GET4 – Golgi to ER traffic protein 4 homolog in Homo sapiens (entries 1 to 281 of 563)

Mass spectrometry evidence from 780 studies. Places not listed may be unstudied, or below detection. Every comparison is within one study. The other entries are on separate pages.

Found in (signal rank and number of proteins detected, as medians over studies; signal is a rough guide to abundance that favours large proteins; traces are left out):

trophectoderm-like cells  #1200 of 8600 (1 study)
H460 cells  #1100 of 6500 (1 study)
2-cell embryo  #1300 of 6100 (1 study)
skeletal muscle myotubes  #1000 of 3600 (1 study)
germinal vesicle oocytes  #1300 of 6000 (1 study)
BT-474 cells  #1400 of 5800 (4 studies, 710 to 2500)
NT2 cells  #1400 of 6100 (2 studies, 1100 to 1700)
H1299 cells  #1600 of 7300 (3 studies, 1600 to 2400)
mammary epithelial and breast cancer cell lines  #1200 of 4300 (1 study)
blastocyst  #1500 of 5800 (1 study)
A2780 cells  #1700 of 7300 (3 studies, 1700 to 2400)
EA.hy926 cells  #1800 of 7900 (2 studies, 1400 to 2200)
OCI-Ly1 cells  #1800 of 7900 (1 study)
SK-N-BE(2)-C cells  #1500 of 4700 (1 study)
MFM223 and MDA-MB-231 cells  #1800 of 6900 (1 study)
reticulocytes  #720 of 1200 (1 study)
GSC456 glioblastoma stem cells  #1800 of 7000 (1 study)
cultured adipocytes  #1700 of 6000 (1 study)
imBMEP-A cells  #1300 of 3500 (1 study)
T47D cells  #1400 of 4300 (8 studies, middle half 1200 to 1500)
Flp-In 293 cells  #1900 of 7700 (1 study)
T24 cells  #1900 of 7700 (2 studies, 1800 to 2100)
sperm  #1300 of 3300 (8 studies, middle half 1100 to 1600)
HT-29 cells  #2000 of 7500 (5 studies, 1500 to 3400)
NCI-H660 cells  #2200 of 9500 (1 study)
hematopoietic stem cells  #1300 of 3500 (1 study)
iPSC-derived midbrain progenitor cells  #1900 of 6700 (1 study)
ABC-1 cells  #1300 of 3300 (1 study)
oocytes  #1000 of 1900 (1 study)
LP-1 cells  #2100 of 8100 (1 study)
intestine  #1200 of 2600 (1 study)
MCF-7 cells  #1700 of 5000 (25 studies, middle half 1300 to 2200)
OE33 cells  #1700 of 5500 (1 study)
lung microvascular endothelial cells  #1600 of 4600 (1 study)
LX-2 cells  #2000 of 7300 (2 studies, 1700 to 2400)
HCT-15 cells  #1700 of 5400 (1 study)
HMC3 cells  #2200 of 8200 (1 study)
AC16 cells  #1900 of 6500 (2 studies, 1600 to 2300)
pancreatic cancer cells  #2100 of 7000 (2 studies, 1400 to 2700)
Huh1 cells  #1900 of 5900 (2 studies)
HEK293 Flp-In cells  #2300 of 8400 (1 study)
kidney  #2000 of 6400 (1 study)
HepG2 cells  #2100 of 7000 (16 studies, middle half 1700 to 2800)
BT-549 cells  #2100 of 7000 (3 studies, 1000 to 3800)
T cells  #1600 of 4200 (4 studies, 820 to 2200)
cardiac endothelial cells  #2300 of 8400 (1 study)
Calu-3 cells (Homo sapiens with Severe acute respiratory syndrome coronavirus 2)  #2100 of 7400 (4 studies, 1400 to 3100)
gingival fibroblasts (Homo sapiens with Human alphaherpesvirus 1)  #1800 of 5200 (1 study)
B-ALL cells  #1100 of 1800 (1 study)
trophoblast stem cells  #1800 of 5200 (2 studies, 1200 to 2400)
Flp-In T-REx 293 cells  #2300 of 8300 (1 study)
JHOC-5 cells  #2100 of 6900 (2 studies, 2100 to 2200)
urothelial tumor cells  #1600 of 3700 (1 study)
dermal microvascular endothelial cells  #2100 of 6700 (2 studies, 1700 to 2500)
pancreatic cancer cell lines  #1500 of 3500 (1 study)
HCC1937 cells  #1600 of 4100 (1 study)
SNU-423 cells  #2100 of 6600 (1 study)
iPS cells  #2200 of 7100 (2 studies, 1800 to 2600)
A1847 cells  #1700 of 4400 (1 study)
glioma stem cells  #2200 of 7000 (3 studies, 2100 to 2400)
NLF cells  #1600 of 3600 (1 study)
intestinal organoid monolayers (Homo sapiens with microbial community)  #2100 of 6300 (1 study)
A549 cells (Homo sapiens with Influenza A virus)  #2500 of 8600 (3 studies, 2200 to 4800)
iPSC-derived cardiomyocyte differentiation culture  #1800 of 4400 (1 study)
Ishikawa cells  #1700 of 3900 (1 study)
CHLA-266 cells  #1400 of 2700 (1 study)
neural progenitor cells  #2300 of 7300 (3 studies, 2100 to 3700)
MDA-MB-415 cells  #1700 of 4000 (1 study)
Panc-1 cells  #2200 of 6600 (5 studies, 1300 to 3600)
endothelial colony forming cells  #2400 of 8300 (1 study)
HAP1 cells  #2300 of 7100 (10 studies, middle half 1800 to 3100)
Purkinje cells  #1600 of 3400 (1 study)
testis  #2000 of 5700 (1 study)
telencephalic organoids  #2100 of 5900 (1 study)
aortic endothelial cells  #2500 of 8600 (1 study)
SH-SY5Y cells  #2300 of 7300 (12 studies, middle half 2000 to 2800)
kidney endothelial cells  #2500 of 8500 (1 study)
NCI-H292 cells  #1200 of 2000 (1 study)
GAMG cells  #2300 of 7000 (2 studies, 2000 to 2600)
double-positive cells  #2100 of 5800 (1 study)
SCaBER cells  #2000 of 5400 (1 study)
iPSC-derived dopaminergic neurons  #2600 of 8800 (1 study)
Calu-3 cells  #2400 of 7400 (2 studies, 1400 to 3300)
Merkel cell carcinoma xenograft tumor (Homo sapiens with Mus musculus)  #2800 of 11000 (1 study)
OE19 cells  #1600 of 3200 (1 study)
soleus muscle  #1900 of 4700 (2 studies, 1800 to 2000)
brain endothelial cells  #2600 of 8500 (1 study)
frontal lobe  #1500 of 3000 (1 study)
neurons  #2100 of 5800 (1 study)
RD cells (Homo sapiens with Enterovirus A71)  #1400 of 2600 (1 study)
myocardium  #2200 of 6000 (1 study)
PC-3 cells  #2200 of 5800 (10 studies, middle half 1700 to 2600)
liver endothelial cells  #2600 of 8400 (1 study)
MDA-MB-468 cells  #2200 of 6200 (4 studies, 1700 to 2500)
SaOS-2 cells  #2100 of 5400 (2 studies, 1800 to 2300)
HCCLM3 cells  #2200 of 5800 (1 study)
Jurkat cells  #2300 of 6500 (13 studies, middle half 1900 to 3000)
lung endothelial cells  #2600 of 8500 (1 study)
SK-MEL-2 cells  #2300 of 6600 (1 study)
MCF10A cells  #2400 of 7200 (5 studies, 2000 to 3700)
blood outgrowth endothelial cells  #2600 of 8300 (1 study)
SW620 cells  #2400 of 6700 (4 studies, 1700 to 3100)
A549 cells (Homo sapiens with Human adenovirus C serotype 5)  #2200 of 5600 (1 study)
urothelial tumoroids  #1800 of 3800 (1 study)
22Rv1 cells  #2200 of 6000 (5 studies, 1800 to 3000)
PNT1A cells  #2100 of 5300 (1 study)
SK-BR-3 cells  #2200 of 5700 (2 studies, 1900 to 2500)
BT-20 cells  #2300 of 6000 (2 studies, 1300 to 3200)
SW480 cells  #2500 of 6900 (7 studies, 1400 to 3300)
cervical squamous cell carcinoma cells  #2400 of 6300 (1 study)
MCF7-TR cells  #1700 of 3100 (1 study)
ChiPS4 cells  #1800 of 3900 (1 study)
HEK293T cells  #2300 of 5800 (34 studies, middle half 1700 to 2700)
A431 cells  #2600 of 7900 (3 studies, 2600 to 4200)
temporal cortex  #2100 of 4800 (2 studies, 2000 to 2100)
BE(2)-C cells  #2600 of 7400 (1 study)
intermediate monocytes  #1900 of 4100 (1 study)
K562 cells  #2400 of 6200 (20 studies, middle half 2100 to 2800)
C3A cells  #1800 of 3400 (1 study)
perirhinal cortex  #2100 of 4900 (1 study)
MelJuSo cells  #2500 of 6700 (1 study)
A673 cells  #2300 of 5900 (2 studies, 2100 to 2600)
SUP-T1 cells  #1600 of 2700 (2 studies, 1500 to 1600)
OPM-2 cells  #2700 of 8100 (1 study)
induced pluripotent stem cells  #2700 of 7800 (12 studies, middle half 2000 to 3300)
DLD-1 cells  #2500 of 6600 (5 studies, 1800 to 3400)
PC-3 and PC-3M cells  #1600 of 2600 (1 study)
HPAC cells  #2400 of 6100 (1 study)
A549 cells (Homo sapiens with Influenza B virus)  #2200 of 5300 (1 study)
Hep3B2.1-7 cells  #2500 of 6600 (1 study)
iPSC-derived cortical neurons  #2300 of 5500 (2 studies, 2000 to 2600)
cardiac fibroblasts  #1900 of 3900 (1 study)
IGROV1 cells  #2200 of 5200 (1 study)
placenta barrier model  #2600 of 7000 (1 study)
SNU-387 cells  #2500 of 6300 (2 studies, 1800 to 3100)
jejunal enteroids  #2500 of 6700 (1 study)
Huh-7 Lunet cells  #1600 of 2700 (1 study)
SW1463 cells  #2900 of 8600 (1 study)
NB1 cells  #2800 of 8300 (2 studies, 1900 to 3700)
cancer cell lines  #2500 of 6600 (1 study)
skin  #2100 of 4400 (2 studies, 670 to 3500)
Huh7 cells  #2700 of 7400 (9 studies, middle half 2000 to 3300)
BLM cells  #2800 of 7700 (1 study)
cardiac microtissue  #1800 of 3300 (1 study)
stem cell-derived cardiomyocyte aggregates  #2000 of 4000 (1 study)
SUM159PT cells  #2400 of 5600 (5 studies, 1300 to 2800)
A549 cells (Homo sapiens with Simian adenovirus Y25 with Severe acute respiratory syndrome coronavirus 2)  #2500 of 6400 (1 study)
iPSC-derived neurons  #2600 of 6800 (6 studies, 1700 to 3100)
MEL202 R625G-DEG cells  #2800 of 7900 (1 study)
MIA PaCa-2 cells  #2500 of 6100 (9 studies, middle half 2300 to 2900)
OECM-1 cells  #2600 of 6700 (1 study)
SCC13 cells  #2100 of 4400 (1 study)
AsPC-1 cells  #2300 of 5300 (2 studies, 2300 to 2400)
hepatic progenitor cells  #1900 of 3400 (1 study)
RERF-LC-KJ cells  #1800 of 3300 (1 study)
MEG-01 cells  #2700 of 7300 (2 studies, 2000 to 3500)
MM.1S cells  #2700 of 6900 (4 studies, 1900 to 3400)
A375R cells  #2400 of 5600 (1 study)
SU.86.86 cells  #2900 of 7900 (1 study)
cultured cancer cells  #2900 of 8300 (1 study)
LNCaP AI cells  #2600 of 6700 (1 study)
interventricular septum  #2400 of 5400 (1 study)
coronary artery endothelial cells  #2200 of 4800 (1 study)
prostate tumor orthograft (Homo sapiens with Mus musculus)  #1700 of 2700 (1 study)
fibroblasts  #2200 of 4700 (3 studies, 2100 to 5200)
NCI-H1975 cells  #2900 of 7900 (1 study)
Capan-2 cells  #2300 of 4900 (1 study)
U2OS cells  #2500 of 5900 (16 studies, middle half 2100 to 3600)
HLE-B3 cells  #2200 of 4600 (1 study)
SW48 cells  #1900 of 3400 (1 study)
cerebral organoids  #2800 of 7200 (4 studies, 2300 to 4500)
KBM-7 cells  #2800 of 7500 (1 study)
monocyte-derived macrophages  #2500 of 5800 (5 studies, 1900 to 4700)
pluripotent stem cells  #2500 of 5600 (1 study)
Caco-2 cells  #2500 of 5700 (4 studies, 1700 to 3100)
SK-HEP-1 cells  #2000 of 3600 (1 study)
umbilical vein endothelial cells  #2500 of 5900 (3 studies, 2100 to 4400)
substantia nigra  #2400 of 5200 (1 study)
Panc 10.05 cells  #2500 of 5500 (1 study)
HMy2.C1R cells  #2900 of 7700 (1 study)
Caki-2 cells  #1900 of 3300 (1 study)
CA1 region of hippocampus  #2400 of 5300 (1 study)
NCI-H1650 cells  #1900 of 3300 (1 study)
prefrontal cortex  #3100 of 8500 (1 study)
differentiated neural progenitor cells  #2600 of 5900 (1 study)
KYSE-270 cells  #3100 of 8300 (1 study)
H1792 cells  #1800 of 2900 (1 study)
lymphoma cell lines  #3200 of 9100 (1 study)
LNCaP cells  #2700 of 6300 (5 studies, 2300 to 3200)
melanoma cells  #2700 of 6100 (2 studies, 2500 to 2800)
MV4-11 cells  #2800 of 7000 (4 studies, 2000 to 4600)
iPSC-derived neuronal cells  #3000 of 7600 (1 study)
iPSC-derived neural cells  #3100 of 8300 (1 study)
EGI-1 cells  #2600 of 5800 (1 study)
adrenal gland  #2800 of 6900 (2 studies, 2200 to 3500)
kidney tubulointerstitium  #2800 of 6800 (1 study)
transplanted colon organoids  #2300 of 4700 (1 study)
MDA-MB-231-LM2 cells  #2600 of 5600 (1 study)
patient-derived glioblastoma cells  #2200 of 4100 (1 study)
articular chondrocytes  #2900 of 7200 (1 study)
HPAF-II cells  #2400 of 4900 (1 study)
MO3.13 cells  #1900 of 3200 (1 study)
C-28/I2 cells  #2100 of 3800 (1 study)
colon organoids  #3000 of 7500 (1 study)
KURAMOCHI cells  #2500 of 5100 (1 study)
platelets  #2100 of 3800 (2 studies, 1900 to 2300)
T-REx-293 cells  #2900 of 7100 (2 studies, 2800 to 3000)
mature monocyte-derived dendritic cells (Homo sapiens with human herpesvirus 2)  #2100 of 3800 (1 study)
KM12 cells  #2600 of 5500 (2 studies, 2500 to 2600)
glioblastoma stem cells  #2000 of 3400 (1 study)
embryoid bodies  #3000 of 7200 (1 study)
CD8+ T cells  #1800 of 2600 (1 study)
osteoblasts  #2900 of 7100 (1 study)
ACHN cells  #2000 of 3400 (1 study)
LGG275 astrocytoma cells  #2500 of 5300 (1 study)
entorhinal cortex  #2400 of 4800 (1 study)
blood  #2000 of 3400 (1 study)
JJN-3 cells  #3200 of 8400 (1 study)
prostate cancer cells  #3200 of 8400 (2 studies, 2500 to 3900)
HUVEC  #3000 of 7500 (4 studies, 2300 to 3500)
P12-ICHIKAWA cells  #2000 of 3300 (1 study)
CaOV3 cells  #2500 of 5000 (1 study)
MD55A3 cells  #3100 of 7700 (1 study)
osteosarcoma cells  #3000 of 7100 (1 study)
KARPAS-45 cells  #2000 of 3400 (1 study)
HEK293 cells  #3000 of 7100 (31 studies, middle half 2100 to 3500)
RKO cells  #2700 of 5900 (7 studies, 1900 to 3700)
ES-2 cells  #2500 of 4800 (1 study)
embryonic stem cells  #3000 of 7200 (5 studies, 2500 to 3500)
U251 cells  #2900 of 6600 (2 studies, 2500 to 3200)
bone marrow mesenchymal stem cells  #3000 of 7100 (1 study)
lung  #2700 of 5800 (5 studies, 1800 to 3700)
microglia  #3000 of 7200 (1 study)
Ewing sarcoma cells  #3000 of 7300 (1 study)
ovarian clear cell carcinoma cells  #2800 of 6100 (1 study)
ovarian tumor  #3100 of 7300 (3 studies, 2900 to 4400)
skin fibroblasts  #2400 of 4500 (4 studies, 1700 to 3100)
monocyte-derived mature dendritic cells (Homo sapiens with Human alphaherpesvirus 2)  #2200 of 3900 (1 study)
TT cells  #3200 of 8100 (1 study)
neutrophils  #2500 of 5000 (1 study)
left ventricle myocardium  #1900 of 2800 (1 study)
HT-1080 cells  #2500 of 5000 (5 studies, 2300 to 5300)
HFFF-TERT fibroblasts (Homo sapiens with Human betaherpesvirus 5)  #3200 of 7800 (1 study)
JeKo-1 cells  #2700 of 5500 (1 study)
HEL cells  #2700 of 5500 (1 study)
high-grade glioma  #2400 of 4600 (1 study)
neuroblastoma cells  #2200 of 3800 (1 study)
esophagus  #2100 of 3400 (1 study)
293T cells (Homo sapiens with Severe acute respiratory syndrome coronavirus 2)  #3200 of 7600 (1 study)
HL-60 cells  #2700 of 5600 (2 studies, 2400 to 3000)
SK-OV-3 cells  #2500 of 4800 (1 study)
left ventricle  #3000 of 6700 (2 studies, 2900 to 3100)
dentate gyrus  #2500 of 4900 (1 study)
A549 cells  #3000 of 6700 (20 studies, middle half 2600 to 3300)
143B cells  #2400 of 4500 (1 study)
AML cells  #2800 of 5800 (2 studies, 1700 to 3900)
MRC-5 cells  #2500 of 4700 (2 studies, 2200 to 2800)
HCT116 cells  #2800 of 6000 (22 studies, middle half 2100 to 3400)
iPSC-derived midbrain dopaminergic neurons  #3000 of 6800 (2 studies, 2900 to 3100)
lung tumor  #3000 of 6800 (2 studies, 2500 to 3500)
anterior lens capsule  #2700 of 5500 (1 study)
SNU-C5 cells (Homo sapiens with Escherichia coli)  #3500 of 9100 (1 study)
HepAD38 cells  #2400 of 4400 (1 study)
naive pluripotent stem cells  #2400 of 4300 (1 study)
NCI-H2030 cells  #2800 of 5600 (2 studies, 2300 to 3200)
endothelial cells  #2400 of 4300 (1 study)
SK-N-BE(2) cells  #3000 of 6600 (2 studies, 2500 to 3400)
MDA-MB-231 cells  #2800 of 5700 (22 studies, middle half 1900 to 3700)
MRC-5 cells (Homo sapiens with Simian adenovirus Y25 with Severe acute respiratory syndrome coronavirus 2)  #2800 of 5900 (1 study)
primary hepatocytes  #2700 of 5400 (2 studies, 2300 to 3200)
iPSC-derived cardioids  #2500 of 4600 (1 study)
neural stem cells  #3400 of 8400 (2 studies, 2600 to 4200)
hippocampus  #2600 of 5000 (2 studies, 2300 to 3000)
liver sinusoidal endothelial cells  #3100 of 6800 (1 study)
white matter  #3100 of 6900 (1 study)
HaCaT cells  #3400 of 8400 (3 studies, 1900 to 3900)
HFF-1 cells  #3200 of 7200 (2 studies, 2600 to 3700)
WM239A cells  #3200 of 7200 (1 study)
breast tumor  #2800 of 5800 (2 studies, 2700 to 3000)
HPB-ALL cells  #2100 of 3200 (1 study)
middle temporal gyrus  #2100 of 3200 (1 study)